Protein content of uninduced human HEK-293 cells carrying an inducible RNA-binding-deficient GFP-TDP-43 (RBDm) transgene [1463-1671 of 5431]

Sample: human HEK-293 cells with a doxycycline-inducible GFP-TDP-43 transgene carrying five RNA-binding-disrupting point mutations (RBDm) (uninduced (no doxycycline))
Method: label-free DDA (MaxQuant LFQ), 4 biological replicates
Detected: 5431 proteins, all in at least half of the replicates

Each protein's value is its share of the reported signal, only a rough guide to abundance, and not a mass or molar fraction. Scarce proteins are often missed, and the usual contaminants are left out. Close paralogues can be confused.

Coiled-coil domain-containing protein 6 (CCDC6): 89 ppm; Peflin (PEF1): 89 ppm; Pumilio homolog 3 (PUM3): 89 ppm; Methylcrotonoyl-CoA carboxylase beta chain, mitochondrial (MCCC2): 89 ppm; Ubiquilin-1 (UBQLN1): 89 ppm; Galectin-3 (LGALS3): 89 ppm; Serine/threonine-protein kinase N2 (PKN2): 89 ppm; Ribonuclease H2 subunit B (RNASEH2B): 89 ppm; Alpha-aminoadipic semialdehyde synthase, mitochondrial (AASS): 88 ppm; 14 kDa phosphohistidine phosphatase (PHPT1): 88 ppm; Hexokinase-2 (HK2): 88 ppm; Transcription and mRNA export factor ENY2 (ENY2): 88 ppm; ADP/ATP translocase 3 (SLC25A6): 88 ppm; Cysteine--tRNA ligase, cytoplasmic (CARS1): 87 ppm; Ubiquitin-like protein NEDD8 (NEDD8): 87 ppm; NADH dehydrogenase [ubiquinone] iron-sulfur protein 3, mitochondrial (NDUFS3): 87 ppm; Replication factor C subunit 2 (RFC2): 87 ppm; Histone-lysine N-methyltransferase NSD3 (NSD3): 87 ppm.
Constitutive coactivator of PPAR-gamma-like protein 1 (FAM120A): 87 ppm; Zinc finger CCCH domain-containing protein 14 (ZC3H14): 87 ppm; Serine/arginine-rich splicing factor 5 (SRSF5): 87 ppm; Guanine nucleotide-binding protein G(s) subunit alpha isoforms short (GNAS): 87 ppm; Utrophin (UTRN): 87 ppm; Splicing factor 3B subunit 4 (SF3B4): 86 ppm; Sorting nexin-1 (SNX1): 86 ppm; Programmed cell death protein 6 (PDCD6): 86 ppm; Thiosulfate sulfurtransferase (TST): 86 ppm; Histone deacetylase 2 (HDAC2): 86 ppm; Sorting and assembly machinery component 50 homolog (SAMM50): 86 ppm; Regulation of nuclear pre-mRNA domain-containing protein 1A (RPRD1A): 86 ppm; Cytoplasmic FMR1-interacting protein 1 (CYFIP1): 86 ppm; KH domain-containing RNA-binding protein QKI (QKI): 86 ppm; Nucleoporin Nup43 (NUP43): 86 ppm; DNA ligase 1 (LIG1): 86 ppm; NADH dehydrogenase [ubiquinone] 1 beta subcomplex subunit 11, mitochondrial (NDUFB11): 86 ppm; Translation initiation factor eIF2B subunit gamma (EIF2B3): 86 ppm.
Guanine nucleotide-binding protein G(I)/G(S)/G(T) subunit beta-2 (GNB2): 86 ppm; PEST proteolytic signal-containing nuclear protein (PCNP): 86 ppm; U3 small nucleolar RNA-associated protein 15 homolog (UTP15): 86 ppm; Acylamino-acid-releasing enzyme (APEH): 86 ppm; Proteasome subunit beta type-6 (PSMB6): 85 ppm; Transcriptional repressor p66-beta (GATAD2B): 85 ppm; Porphobilinogen deaminase (HMBS): 85 ppm; ER membrane protein complex subunit 1 (EMC1): 85 ppm; 26S proteasome non-ATPase regulatory subunit 10 (PSMD10): 85 ppm; CCAAT/enhancer-binding protein zeta (CEBPZ): 85 ppm; Replication factor C subunit 1 (RFC1): 85 ppm; Sterol-4-alpha-carboxylate 3-dehydrogenase, decarboxylating (NSDHL): 85 ppm; Chromobox protein homolog 1 (CBX1): 85 ppm; Ribonuclease H2 subunit A (RNASEH2A): 84 ppm; WD repeat-containing protein 3 (WDR3): 84 ppm; Leucine-rich repeat and WD repeat-containing protein 1 (LRWD1): 84 ppm; Torsin-1A-interacting protein 1 (TOR1AIP1): 84 ppm; Cullin-2 (CUL2): 84 ppm.
Heat shock 70 kDa protein 14 (HSPA14): 84 ppm; DNA-directed RNA polymerases I, II, and III subunit RPABC1 (POLR2E): 84 ppm; Angio-associated migratory cell protein (AAMP): 84 ppm; CD81 antigen (CD81): 84 ppm; Muscleblind-like protein 1 (MBNL1): 84 ppm; Renin receptor (ATP6AP2): 83 ppm; Cell growth-regulating nucleolar protein (LYAR): 83 ppm; Trafficking protein particle complex subunit 3 (TRAPPC3): 83 ppm; E3 ubiquitin-protein ligase RBBP6 (RBBP6): 83 ppm; G patch domain-containing protein 4 (GPATCH4): 83 ppm; Tyrosine--tRNA ligase, mitochondrial (YARS2): 83 ppm; N-alpha-acetyltransferase 25, NatB auxiliary subunit (NAA25): 83 ppm; Nuclear RNA export factor 1 (NXF1): 83 ppm; Nucleolar protein 16 (NOP16): 83 ppm; Prolyl 3-hydroxylase 1 (P3H1): 83 ppm; E3 ubiquitin-protein ligase BRE1A (RNF20): 83 ppm; Hyaluronan mediated motility receptor (HMMR): 83 ppm; La-related protein 4 (LARP4): 83 ppm.
ATP-dependent DNA/RNA helicase DHX36 (DHX36): 83 ppm; COP9 signalosome complex subunit 7b (COPS7B): 83 ppm; 5'-deoxynucleotidase HDDC2 (HDDC2): 82 ppm; Cyclin-dependent kinases regulatory subunit 1 (CKS1B): 82 ppm; ATPase family AAA domain-containing protein 3B (ATAD3B): 82 ppm; Chromosome alignment-maintaining phosphoprotein 1 (CHAMP1): 82 ppm; Glutamate--cysteine ligase regulatory subunit (GCLM): 82 ppm; Cleavage stimulation factor subunit 3 (CSTF3): 82 ppm; E3 ubiquitin-protein ligase HECTD1 (HECTD1): 82 ppm; Sideroflexin-3 (SFXN3): 82 ppm; UTP--glucose-1-phosphate uridylyltransferase (UGP2): 82 ppm; Large ribosomal subunit protein mL46 (MRPL46): 82 ppm; Rab3 GTPase-activating protein catalytic subunit (RAB3GAP1): 81 ppm; Bifunctional 3'-phosphoadenosine 5'-phosphosulfate synthase 1 (PAPSS1): 81 ppm; Carbonyl reductase [NADPH] 3 (CBR3): 81 ppm; Synaptosomal-associated protein 23 (SNAP23): 81 ppm; Coatomer subunit epsilon (COPE): 81 ppm; Death-inducer obliterator 1 (DIDO1): 81 ppm.
Ras-related protein Rab-8A (RAB8A): 81 ppm; ATP synthase F(0) complex subunit g, mitochondrial (ATP5MG): 81 ppm; DNA polymerase alpha subunit B (POLA2): 81 ppm; Kinesin-like protein KIF23 (KIF23): 81 ppm; Protein flightless-1 homolog (FLII): 81 ppm; Signal transducing adapter molecule 1 (STAM): 81 ppm; Syntaxin-12 (STX12): 81 ppm; Ribonucleases P/MRP protein subunit POP1 (POP1): 80 ppm; Tetratricopeptide repeat protein 4 (TTC4): 80 ppm; Neurolysin, mitochondrial (NLN): 80 ppm; Protein AATF (AATF): 80 ppm; WD repeat-containing protein 44 (WDR44): 80 ppm; Ribosomal RNA small subunit methyltransferase NEP1 (EMG1): 80 ppm; Protein FAM3C (FAM3C): 80 ppm; Protein transport protein Sec23B (SEC23B): 80 ppm; Perilipin-3 (PLIN3): 80 ppm; H/ACA ribonucleoprotein complex subunit 2 (NHP2): 79 ppm; Transcriptional repressor p66-alpha (GATAD2A): 79 ppm.
Protein SCO2 homolog, mitochondrial (SCO2): 79 ppm; Endophilin-B1 (SH3GLB1): 79 ppm; Cytochrome c oxidase subunit 6C (COX6C): 79 ppm; V-type proton ATPase subunit H (ATP6V1H): 79 ppm; Elongation factor 1-alpha 2 (EEF1A2): 79 ppm; 7SK snRNA methylphosphate capping enzyme (MEPCE): 79 ppm; Lysosome-associated membrane glycoprotein 1 (LAMP1): 79 ppm; Enoyl-CoA delta isomerase 1, mitochondrial (ECI1): 79 ppm; Cohesin subunit SA-2 (STAG2): 79 ppm; Coiled-coil and C2 domain-containing protein 1A (CC2D1A): 79 ppm; L-xylulose reductase (DCXR): 78 ppm; Hydroxysteroid dehydrogenase-like protein 2 (HSDL2): 78 ppm; CAP-Gly domain-containing linker protein 1 (CLIP1): 78 ppm; Protein transport protein Sec61 subunit beta (SEC61B): 78 ppm; Splicing factor 3A subunit 2 (SF3A2): 78 ppm; ATP-dependent RNA helicase SUPV3L1, mitochondrial (SUPV3L1): 78 ppm; E3 UFM1-protein ligase 1 (UFL1): 78 ppm; Nucleoporin p58/p45 (NUP58): 78 ppm.
Coiled-coil domain-containing protein 86 (CCDC86): 78 ppm; Serine/threonine-protein phosphatase 6 regulatory subunit 3 (PPP6R3): 78 ppm; Transforming acidic coiled-coil-containing protein 3 (TACC3): 78 ppm; WD repeat-containing protein 43 (WDR43): 78 ppm; Sodium/potassium-transporting ATPase subunit beta-1 (ATP1B1): 78 ppm; Alpha-ketoglutarate-dependent dioxygenase FTO (FTO): 78 ppm; Coatomer subunit zeta-1 (COPZ1): 77 ppm; Mitochondrial disaggregase (CLPB): 77 ppm; ATP-dependent RNA helicase DDX50 (DDX50): 77 ppm; Importin subunit alpha-3 (KPNA4): 77 ppm; AT-rich interactive domain-containing protein 1A (ARID1A): 77 ppm; Biliverdin reductase A (BLVRA): 77 ppm; Double-strand-break repair protein rad21 homolog (RAD21): 77 ppm; U4/U6 small nuclear ribonucleoprotein Prp31 (PRPF31): 77 ppm; ADP-ribosylation factor 5 (ARF5): 76 ppm; Destrin (DSTN): 76 ppm; RNA-binding protein RO60 (RO60): 76 ppm; WD repeat-containing protein 18 (WDR18): 76 ppm.
Haloacid dehalogenase-like hydrolase domain-containing 5 (HDHD5): 76 ppm; Chromatin assembly factor 1 subunit A (CHAF1A): 76 ppm; DDB1- and CUL4-associated factor 7 (DCAF7): 76 ppm; Surfeit locus protein 6 (SURF6): 76 ppm; Suppressor of SWI4 1 homolog (PPAN): 76 ppm; 3-hydroxyisobutyryl-CoA hydrolase, mitochondrial (HIBCH): 76 ppm; Mitochondrial carrier homolog 2 (MTCH2): 76 ppm; GTPase-activating protein and VPS9 domain-containing protein 1 (GAPVD1): 76 ppm; Arginine and glutamate-rich protein 1 (ARGLU1): 76 ppm; Uridine 5'-monophosphate synthase (UMPS): 76 ppm; Zinc finger CCHC domain-containing protein 8 (ZCCHC8): 76 ppm; Thyroid receptor-interacting protein 11 (TRIP11): 76 ppm; NEDD8-activating enzyme E1 catalytic subunit (UBA3): 76 ppm; Desmocollin-2 (DSC2): 75 ppm; Protein DDI1 homolog 2 (DDI2): 75 ppm; Alanine--tRNA ligase, mitochondrial (AARS2): 75 ppm; Large ribosomal subunit protein bL19m (MRPL19): 75 ppm; La-related protein 4B (LARP4B): 75 ppm.
Acireductone dioxygenase (ADI1): 75 ppm; Ragulator complex protein LAMTOR1 (LAMTOR1): 75 ppm; U5 small nuclear ribonucleoprotein 40 kDa protein (SNRNP40): 75 ppm; Glyoxylate reductase/hydroxypyruvate reductase (GRHPR): 75 ppm; Dynein light chain 1, cytoplasmic (DYNLL1): 75 ppm; THO complex subunit 3 (THOC3): 75 ppm; Glycerol-3-phosphate dehydrogenase, mitochondrial (GPD2): 75 ppm; Translocon-associated protein subunit delta (SSR4): 75 ppm; Actin-related protein 2/3 complex subunit 2 (ARPC2): 75 ppm; Protein MIX23 (MIX23): 74 ppm; Protein NipSnap homolog 1 (NIPSNAP1): 74 ppm; EH domain-containing protein 4 (EHD4): 74 ppm; Zinc finger protein ZPR1 (ZPR1): 74 ppm; Pyruvate dehydrogenase protein X component, mitochondrial (PDHX): 74 ppm; Centromere/kinetochore protein zw10 homolog (ZW10): 74 ppm; Phospholipase A-2-activating protein (PLAA): 74 ppm; Inhibitor of nuclear factor kappa-B kinase-interacting protein (IKBIP): 74 ppm; Pre-mRNA-splicing factor SYF1 (XAB2): 74 ppm.
Nuclear cap-binding protein subunit 1 (NCBP1): 74 ppm; cAMP-dependent protein kinase type II-alpha regulatory subunit (PRKAR2A): 74 ppm; Cystathionine beta-synthase (CBS): 74 ppm; Polynucleotide 5'-hydroxyl-kinase NOL9 (NOL9): 74 ppm; Cyclin-dependent kinase 2 (CDK2): 73 ppm; Gephyrin (GPHN): 73 ppm; GRIP1-associated protein 1 (GRIPAP1): 73 ppm; Nuclear receptor coactivator 2 (NCOA2): 73 ppm; C-terminal-binding protein 2 (CTBP2): 73 ppm; Protein NipSnap homolog 2 (NIPSNAP2): 73 ppm; FAS-associated factor 2 (FAF2): 73 ppm; Aldehyde dehydrogenase family 3 member A2 (ALDH3A2): 73 ppm; Dynein axonemal assembly factor 5 (DNAAF5): 73 ppm; Ubiquitin-conjugating enzyme E2 E1 (UBE2E1): 73 ppm; Cell adhesion molecule 1 (CADM1): 73 ppm; Translation machinery-associated protein 16 (TMA16): 73 ppm; Alpha-soluble NSF attachment protein (NAPA): 72 ppm; NADH dehydrogenase [ubiquinone] flavoprotein 2, mitochondrial (NDUFV2): 72 ppm.
WD repeat-containing protein 82 (WDR82): 72 ppm; Torsin-1A-interacting protein 2 (TOR1AIP2): 72 ppm; Pumilio homolog 1 (PUM1): 72 ppm; tRNA (guanine(27)-N(2))-dimethyltransferase (TRMT1L): 72 ppm; Sequestosome-1 (SQSTM1): 72 ppm; Echinoderm microtubule-associated protein-like 4 (EML4): 72 ppm; NADH dehydrogenase [ubiquinone] iron-sulfur protein 6, mitochondrial (NDUFS6): 72 ppm; Reticulon-3 (RTN3): 72 ppm; Tubulin-specific chaperone D (TBCD): 71 ppm; COMM domain-containing protein 9 (COMMD9): 71 ppm; Guanine nucleotide-binding protein G(i) subunit alpha-2 (GNAI2): 71 ppm.